Norursodeoxycholic acid

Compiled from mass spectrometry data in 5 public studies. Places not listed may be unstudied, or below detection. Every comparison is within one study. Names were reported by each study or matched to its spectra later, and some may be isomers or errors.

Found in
  blood serum (Homo sapiens)	2 studies
  feces (Mus musculus)	2 studies
  cecal contents (Mus musculus)	1 study
  cecal contents (Mus musculus with Lactiplantibacillus plantarum)	1 study
  feces (Mus musculus with Limosilactobacillus reuteri)	1 study